BT_2782, Long-chain-fatty-acid--CoA ligase, Bacteroides thetaiotaomicron [Q8A422]

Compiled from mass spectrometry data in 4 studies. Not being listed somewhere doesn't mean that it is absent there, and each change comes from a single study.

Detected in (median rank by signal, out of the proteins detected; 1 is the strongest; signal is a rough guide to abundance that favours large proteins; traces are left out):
cultured cells (Bacteroides thetaiotaomicron with Agathobacter rectalis) — #970 of 2000 (1 study)
cultured cells — #1100 of 1900 (4 studies, 730 to 1400)

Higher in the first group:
mucin vs glucose as sole carbon source, in Bacteroides thetaiotaomicron VPI-5482 cultures in minimal medium: 1.8× (n=3)
soy protein vs glucose as sole carbon source, in Bacteroides thetaiotaomicron VPI-5482 cultures in minimal medium: 2.5× (n=3)
yeast protein vs glucose as sole carbon source, in Bacteroides thetaiotaomicron VPI-5482 cultures in minimal medium: 2.5× (n=3)
rokA (glucokinase) deletion vs wild type, in whole cells of Bacteroides thetaiotaomicron VPI-5482: 1.6× (n=5)
rokA deletion in ppGpp0 background vs ppGpp0 alone, in whole cells of Bacteroides thetaiotaomicron VPI-5482: 1.7× (n=6)

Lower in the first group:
BT1221 (G6PDH) deletion vs wild type, in whole cells of Bacteroides thetaiotaomicron VPI-5482: 1.8× (n=6)